## Proteins in single animal-cap blastomeres of stage-9 Xenopus laevis embryos [1-245 of 735]

Individual cells were dissected from the animal cap, the roof of the blastocoel, of Xenopus laevis embryos at Nieuwkoop–Faber stage 9, a late blastula stage before gastrulation. Each cell was lysed and digested with trypsin without reduction or alkylation. A small portion of the digest was separated by capillary electrophoresis and analysed on a timsTOF Pro using a data-independent acquisition scheme that concentrates on the migration-time, mass and ion-mobility regions where peptides appear. Early frog embryos still live largely on maternal stores, including yolk platelets built from vitellogenin made in the mother's liver.

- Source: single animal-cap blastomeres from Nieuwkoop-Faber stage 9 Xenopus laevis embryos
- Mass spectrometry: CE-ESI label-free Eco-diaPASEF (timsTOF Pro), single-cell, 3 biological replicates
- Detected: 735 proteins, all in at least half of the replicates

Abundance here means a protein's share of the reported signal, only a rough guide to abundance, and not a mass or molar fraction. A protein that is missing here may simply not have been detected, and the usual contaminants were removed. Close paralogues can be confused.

Rank	Gene name	Name	Amount (%)	Detected in
1	P18709	Vitellogenin-A2	7	3/3
2	vtgb1.S	Vitellogenin-B2	6.9	3/3
3	vtg b1	Vitellogenin B1	6.7	3/3
4	LOC108714181	Vitellogenin-A1	5.8	3/3
5	lap3.L	Cytosol aminopeptidase	1.4	3/3
6	gapdh	Glyceraldehyde-3-phosphate dehydrogenase	1.2	3/3
7	pa2g4.L	Proliferation-associated protein 2G4	1.2	3/3
8	eno1.S	phosphopyruvate hydratase	1.2	3/3
9	asl.L	Argininosuccinate lyase	1.1	3/3
10	LOC108704215	Elongation factor Tu	1.1	3/3
11	actg1/actb	Actin, cytoplasmic 2	0.97	3/3
12	hspe1.S	10 kDa heat shock protein, mitochondrial	0.77	3/3
13	eef1ao	Elongation factor 1-alpha, oocyte form	0.77	3/3
14	gars1.S	Glycine--tRNA ligase	0.7	3/3
15	gapdh.L	Glyceraldehyde-3-phosphate dehydrogenase	0.7	3/3
16	mdh1.L	Malate dehydrogenase	0.7	3/3
17	atp5f1b.L	ATP synthase subunit beta	0.68	3/3
18	aldoc.L	Fructose-bisphosphate aldolase	0.61	3/3
19	uroc1.L	Urocanate hydratase	0.6	3/3
20	mdh2.L	Malate dehydrogenase	0.58	3/3
21	tpi1.L	Triosephosphate isomerase	0.54	3/3
22	serpina6	Serine protease inhibitor A6	0.53	3/3
23	atp5f1a.S	ATP synthase subunit alpha	0.53	3/3
24	atp5f1a.L	ATP synthase subunit alpha	0.53	3/3
25	pkm	Pyruvate kinase PKM	0.52	3/3
26	ckb.L	creatine kinase	0.45	3/3
27	tpi1	Triosephosphate isomerase	0.43	3/3
28	tubal3.2.L	Tubulin alpha chain	0.43	3/3
29	slc25a5.L	ADP/ATP translocase	0.41	3/3
30	ppia.S	Peptidyl-prolyl cis-trans isomerase	0.4	3/3
31	gpi.L	Glucose-6-phosphate isomerase	0.4	3/3
32	LOC398139	Aconitate hydratase, mitochondrial	0.4	3/3
33	ldhb.S	L-lactate dehydrogenase	0.38	3/3
34	tubb4	Tubulin beta-4 chain	0.37	3/3
35	rps10	Small ribosomal subunit protein eS10	0.37	3/3
36	rps3-a/rps3-b	Small ribosomal subunit protein uS3A	0.37	3/3
37	MGC82602	MGC82602 protein	0.37	3/3
38	got2.L	Aspartate aminotransferase	0.37	3/3
39	cct3	T-complex protein 1 subunit gamma	0.37	3/3
40	hspd1.S	60 kDa heat shock protein, mitochondrial	0.36	3/3
41	rplp0.L	60S acidic ribosomal protein P0	0.36	3/3
42	aldoa.S	Fructose-bisphosphate aldolase	0.34	3/3
43	akr7a2.L	Aldo-keto reductase family 7, member A2 L homeolog	0.34	3/3
44	cfl1-b	Cofilin-1-B	0.34	3/3
45	tubal3.S	Tubulin alpha chain	0.33	3/3
46	anxa1.S	Annexin	0.32	3/3
47	rps8	Small ribosomal subunit protein eS8	0.31	3/3
48	rpsa	Small ribosomal subunit protein uS2	0.31	3/3
49	grhpr.2.L	Glyoxylate reductase/hydroxypyruvate reductase	0.3	3/3
50	vcp	Transitional endoplasmic reticulum ATPase	0.3	3/3
51	endoul.L	Protein endoU	0.3	3/3
52	MGC114789	Small ribosomal subunit protein uS8	0.29	3/3
53	pkm.L	Pyruvate kinase	0.29	3/3
54	atic.S	Bifunctional purine biosynthesis protein ATIC	0.29	3/3
55	gstm1.S	Glutathione S-transferase	0.29	3/3
56	eci1.L	Enoyl-CoA delta isomerase 1, mitochondrial	0.27	3/3
57	rps4	Small ribosomal subunit protein eS4	0.27	3/3
58	MGC82636	MGC82636 protein	0.27	3/3
59	rpl31	Large ribosomal subunit protein eL31	0.27	3/3
60	hspa8.L	Heat shock 70 kDa protein	0.26	3/3
61	rpl7a.L	60S ribosomal protein L7a	0.25	3/3
62	rpl23a.L	Large ribosomal subunit protein uL23	0.25	3/3
63	pfn1.S	Profilin	0.25	3/3
64	tubal3.L	Tubulin alpha chain	0.24	3/3
65	ak2.L	Adenylate kinase 2, mitochondrial	0.24	3/3
66	pgk1		0.24	3/3
67	cand1.L	Cullin-associated and neddylation-dissociated 1 L homeolog	0.24	3/3
68	myl6.S	LOC414678 protein	0.24	3/3
69	P70010	Nucleoside diphosphate kinase A1	0.24	3/3
70	psmd11.L	26S proteasome non-ATPase regulatory subunit 11	0.24	3/3
71	eef2.1.L	Elongation factor 2	0.24	3/3
72	tktl2.L	transketolase	0.23	3/3
73	prdx6.S	Peroxiredoxin-6	0.22	3/3
74	LOC121393045	60S ribosomal protein L13	0.22	3/3
75	atp5f1c.S	ATP synthase subunit gamma	0.22	3/3
76	LOC108716102	Heat shock protein HSP 90-beta isoform X1	0.22	3/3
77	eef1b	Elongation factor 1-beta	0.22	3/3
78	nap1l1-a/nap1l1-b	Nucleosome assembly protein 1-like 1-A	0.21	3/3
79	rpa1	Replication protein A 70 kDa DNA-binding subunit	0.21	3/3
80	eno3.L	Beta-enolase	0.2	3/3
81	rps14.L	Small ribosomal subunit protein uS11	0.2	3/3
82	pdia3.S	Protein disulfide-isomerase	0.2	3/3
83	rpl4-a	Large ribosomal subunit protein uL4A	0.2	3/3
84	mdh2.S	Malate dehydrogenase	0.2	3/3
85	rpl7.S	Large ribosomal subunit protein uL30	0.19	3/3
86	ndufa10.S	NADH dehydrogenase [ubiquinone] 1 alpha subcomplex subunit 10, mitochondrial	0.19	3/3
87	ftcd.L	Formimidoyltransferase-cyclodeaminase	0.19	3/3
88	uchl3.L	Ubiquitin carboxyl-terminal hydrolase	0.19	3/3
89	rps24	Small ribosomal subunit protein eS24	0.18	3/3
90	rpl12.L	Large ribosomal subunit protein uL11	0.18	3/3
91	vdac2	Non-selective voltage-gated ion channel VDAC2	0.18	3/3
92	pgm1.L	Phosphoglucomutase 1 L homeolog isoform X1	0.18	3/3
93	rpl11.L	Large ribosomal subunit protein uL5	0.18	3/3
94	rack1.L	Small ribosomal subunit protein RACK1	0.18	3/3
95	hba-l5.L	Alpha globin larval-5 L homeolog	0.18	3/3
96	ahcy-a	Adenosylhomocysteinase A	0.18	3/3
97	rps13	Small ribosomal subunit protein uS15	0.18	3/3
98	rps23.S	Small ribosomal subunit protein uS12	0.17	3/3
99	hsp90b1.L	Endoplasmin	0.17	3/3
100	cct7.L	T-complex protein 1 subunit eta	0.17	3/3
101	hadha.L	Trifunctional enzyme subunit alpha, mitochondrial	0.17	3/3
102	eef2.S	Elongation factor 2	0.17	3/3
103	rpl10.L	60S ribosomal protein L10	0.17	3/3
104	rps19.S	Small ribosomal subunit protein eS19	0.17	3/3
105	pgk1.L	Phosphoglycerate kinase	0.17	3/3
106	phb2.S	Prohibitin	0.16	3/3
107	hspa9.S	Stress-70 protein, mitochondrial	0.16	3/3
108	cirbp-b	Cold-inducible RNA-binding protein B	0.16	3/3
109	cct8.L	T-complex protein 1 subunit theta	0.16	3/3
110	nme2.S	Nucleoside diphosphate kinase	0.16	3/3
111	rpl15.S	Ribosomal protein L15	0.16	3/3
112	mt-atp8	ATP synthase protein 8	0.16	3/3
113	vcp.L	Transitional endoplasmic reticulum ATPase	0.16	3/3
114	ldhb/ldhc	L-lactate dehydrogenase B chain	0.16	3/3
115	nme2.L	Nucleoside diphosphate kinase	0.16	3/3
116	sdha-a	Succinate dehydrogenase [ubiquinone] flavoprotein subunit A, mitochondrial	0.16	3/3
117	plin2.L	Perilipin	0.16	3/3
118	aldh18a1.L	Delta-1-pyrroline-5-carboxylate synthase	0.16	3/3
119	rps28.S	Small ribosomal subunit protein eS28	0.16	3/3
120	rpl6.L	60S ribosomal protein L6	0.16	3/3
121	ran	GTP-binding nuclear protein Ran	0.16	3/3
122	hspd1.L	60 kDa heat shock protein, mitochondrial	0.16	3/3
123	rps18.L	Small ribosomal subunit protein uS13	0.16	3/3
124	pgam1.L	Phosphoglycerate mutase	0.16	3/3
125	dars1.L	Aspartate--tRNA ligase, cytoplasmic	0.15	3/3
126	atp5pb.L	ATP synthase subunit b	0.15	3/3
127	rps7	Small ribosomal subunit protein eS7	0.15	3/3
128	rps16.S	Small ribosomal subunit protein uS9	0.15	3/3
129	rps2.S	Small ribosomal subunit protein uS5	0.15	3/3
130	rpl10a	Large ribosomal subunit protein uL1	0.15	3/3
131	hpgds.S	glutathione transferase	0.15	3/3
132	rplp2l.S	Large ribosomal subunit protein P2	0.15	3/3
133	rps9.L	Small ribosomal subunit protein uS4	0.15	3/3
134	hspa5.S	Endoplasmic reticulum chaperone BIP	0.15	3/3
135	rpl22	Large ribosomal subunit protein eL22	0.15	3/3
136	tcp1.L	T-complex protein 1 subunit alpha	0.14	3/3
137	ube2v2	Ubiquitin-conjugating enzyme E2 variant 2	0.14	3/3
138	p4hb.L	Protein disulfide-isomerase	0.14	3/3
139	hadhb.L	Trifunctional enzyme subunit beta, mitochondrial	0.14	3/3
140	LOC121396460	ATP synthase subunit g	0.14	3/3
141	H2B		0.14	3/3
142	ctsd.S	Cathepsin D	0.14	3/3
143	mt-co2	Cytochrome c oxidase subunit 2	0.14	3/3
144	actn4.S	Actinin alpha 4 S homeolog isoform X2	0.14	3/3
145	rpl37a	Large ribosomal subunit protein eL43	0.14	3/3
146	rpl13a.S	Large ribosomal subunit protein uL13	0.14	3/3
147	atp6v1b2.L	Vacuolar proton pump subunit B	0.14	3/3
148	LOC108715122	Pyruvate carboxylase	0.14	3/3
149	aldh2.L	aldehyde dehydrogenase (NAD(+))	0.14	3/3
150	cct2.S	T-complex protein 1 subunit beta	0.14	3/3
151	LOC108701277	Uncharacterized protein LOC108701277 isoform X1	0.14	3/3
152	rpl18-b/rpl18-a	Large ribosomal subunit protein eL18B	0.14	3/3
153	MGC82327	Glutathione S-transferase omega	0.14	3/3
154	anxa4.L	Annexin	0.14	3/3
155	atp5if1.L	ATPase inhibitor, mitochondrial	0.14	3/3
156	pcna	Proliferating cell nuclear antigen	0.14	3/3
157	atp5po.S	ATP synthase peripheral stalk subunit OSCP, mitochondrial	0.13	3/3
158	got2.S	Aspartate aminotransferase	0.13	3/3
159	atp5f1d.S	ATP synthase F(1) complex subunit delta, mitochondrial	0.13	3/3
160	uqcrc1.L	Cytochrome b-c1 complex subunit 1, mitochondrial	0.13	3/3
161	ndufab1.S	Acyl carrier protein	0.13	3/3
162	gstt1.L	glutathione transferase	0.13	3/3
163	hspe1.L	10 kDa heat shock protein, mitochondrial	0.13	3/3
164	LOC108699321	Pentraxin family member	0.13	3/3
165	uchl1.S	Ubiquitin carboxyl-terminal hydrolase	0.13	3/3
166	lta4h.L	Leukotriene A-4 hydrolase	0.13	3/3
167	ckb.S	creatine kinase	0.13	3/3
168	nasp.L	Uncharacterized protein LOC734974 isoform X1	0.13	3/3
169	pygl.L	Alpha-1,4 glucan phosphorylase	0.13	3/3
170	rpl38.L	Large ribosomal subunit protein eL38	0.13	3/3
171	cltc.L	Clathrin heavy chain	0.13	3/3
172	rpl18a.L	60S ribosomal protein L18a	0.12	3/3
173	oxct1.L	Succinyl-CoA:3-ketoacid-coenzyme A transferase	0.12	3/3
174	atp5mf.S	ATP synthase F(0) complex subunit f, mitochondrial	0.12	3/3
175	ctsc.S	Dipeptidyl peptidase 1	0.12	3/3
176	rpl23.S	Large ribosomal subunit protein uL14	0.12	3/3
177	pck2.S	Phosphoenolpyruvate carboxykinase [GTP], mitochondrial	0.12	3/3
178	LOC108697549	Large ribosomal subunit protein eL21	0.12	3/3
179	LOC108706570	Large ribosomal subunit protein uL6	0.11	3/3
180	cct6a.L	T-complex protein 1 subunit zeta	0.11	3/3
181	cox7a2.L	Cytochrome c oxidase subunit 7A2, mitochondrial	0.11	3/3
182	ahcy-b	Adenosylhomocysteinase B	0.11	3/3
183	hsp90b1.S	Endoplasmin	0.11	3/3
184	rpl19	Large ribosomal subunit protein eL19	0.11	3/3
185	hadh.L	Hydroxyacyl-coenzyme A dehydrogenase, mitochondrial	0.11	3/3
186	naca.L	Nascent polypeptide-associated complex subunit alpha, muscle-specific form isoform X1	0.11	3/3
187	ybx2-a/ybx2-b	Y-box-binding protein 2-A	0.11	3/3
188	rpl8	Large ribosomal subunit protein uL2	0.11	3/3
189	P06180	Histone-binding protein N1/N2	0.11	3/3
190	cyb5r3.L	NADH-cytochrome b5 reductase	0.11	3/3
191	rab1a.S	RAB1A, member RAS oncogene family L homeolog	0.11	3/3
192	rpl3.L	Large ribosomal subunit protein uL3	0.11	3/3
193	tcp1.S	T-complex protein 1 subunit alpha	0.11	3/3
194	acadm.L	Medium-chain specific acyl-CoA dehydrogenase, mitochondrial	0.11	3/3
195	pccb.L	Propionyl-CoA carboxylase beta chain, mitochondrial	0.11	3/3
196	cndp2.L	Cytosolic non-specific dipeptidase	0.11	3/3
197	txndc5.S	Thioredoxin domain-containing protein 5	0.11	3/3
198	etfa.S	Electron transfer flavoprotein subunit alpha	0.11	3/3
199	cox4i2.S	Cytochrome c oxidase subunit 4	0.11	3/3
200	idh3a.S	Isocitrate dehydrogenase [NAD] subunit, mitochondrial	0.11	3/3
201	acaa2.S	3-ketoacyl-CoA thiolase, mitochondrial isoform X1	0.11	3/3
202	rps26.S	40S ribosomal protein S26	0.11	3/3
203	h3-3b.L	Histone H3	0.1	2/3
204	LOC121402047	Histone H4	0.1	3/3
205	vwa5a.2.L	von Willebrand factor A domain containing 5A, gene 2 L homeolog isoform X1	0.1	3/3
206	pdia3.L	Protein disulfide-isomerase	0.1	3/3
207	got1.S	Aspartate aminotransferase	0.1	3/3
208	gpi.S	Glucose-6-phosphate isomerase	0.1	3/3
209	eif5a.L	Eukaryotic translation initiation factor 5A-1	0.1	3/3
210	aldh6a1.S	Methylmalonate-semialdehyde/malonate-semialdehyde dehydrogenase [acylating], mitochondrial	0.1	3/3
211	cct6a.S	Chaperonin containing TCP1 subunit 6A S homeolog	0.099	3/3
212	tuba1cl.2.L	Tubulin alpha chain	0.098	3/3
213	rpl27a	Large ribosomal subunit protein uL15	0.098	3/3
214	dapl1.L/dapl1.S	Death-associated protein-like 1.L	0.098	3/3
215	acat1-b	Acetyl-CoA acetyltransferase B, mitochondrial	0.097	3/3
216	rpl7.L	Large ribosomal subunit protein uL30	0.096	3/3
217	rrm1.S	Ribonucleoside-diphosphate reductase	0.095	3/3
218	cndp2.S	Cytosolic non-specific dipeptidase	0.095	3/3
219	park7.L	protein deglycase	0.095	3/3
220	plin3.S	Perilipin	0.095	2/3
221	pygl.S	Alpha-1,4 glucan phosphorylase	0.095	3/3
222	phb1.S	Prohibitin	0.094	3/3
223	atic.L	Bifunctional purine biosynthesis protein ATIC	0.094	3/3
224	tpt1	Translationally-controlled tumor protein homolog	0.094	3/3
225	gmds.S	GDP-mannose 4,6 dehydratase	0.093	3/3
226	cox5a.L	Cytochrome c oxidase subunit 5A, mitochondrial	0.093	3/3
227	paics.1.L	Multifunctional protein ADE2-like isoform X1	0.093	3/3
228	rps6	Small ribosomal subunit protein eS6	0.092	3/3
229	pfn1.L	Profilin	0.092	3/3
230	ech1.L	Delta(3,5)-Delta(2,4)-dienoyl-CoA isomerase, mitochondrial	0.091	3/3
231	pdia4.L	Protein disulfide-isomerase A4	0.091	3/3
232	pdhb.S	Pyruvate dehydrogenase E1 component subunit beta	0.091	3/3
233	rpl4-b/rpl4-a	Large ribosomal subunit protein uL4B	0.091	3/3
234	ppib.S	Peptidyl-prolyl cis-trans isomerase	0.09	3/3
235	rps25.L	40S ribosomal protein S25	0.089	3/3
236	rpl17.L	Large ribosomal subunit protein uL22	0.089	3/3
237	oat.L	Ornithine aminotransferase	0.088	3/3
238	alox12b.S	Arachidonate 12-lipoxygenase, 12R type S homeolog	0.088	3/3
239	hspa1l.S	Heat shock 70 kDa protein	0.087	3/3
240	prdx2.L	Peroxiredoxin-2	0.087	3/3
241	actc1	Actin, alpha cardiac muscle 1	0.086	3/3
242	eef1g-b	Elongation factor 1-gamma-B	0.086	3/3
243	eef1g.L	p47	0.085	3/3
244	atp5po.L	ATP synthase peripheral stalk subunit OSCP, mitochondrial	0.085	3/3
245	atp5pd.L	ATP synthase subunit d, mitochondrial	0.085	3/3

Vitellogenin-derived yolk proteins lead the list by a wide margin, which fits a yolk-laden embryonic cell rather than contamination. Below them are glycolytic enzymes, mitochondrial ATP synthase subunits, translation factors including the oocyte form of elongation factor 1-alpha, and ribosomal proteins. Values are each protein's share of the total measured intensity, not absolute amounts. Because only a fraction of one cell's digest was measured and cysteines were not alkylated, lower-abundance and cysteine-rich proteins are likely under-represented.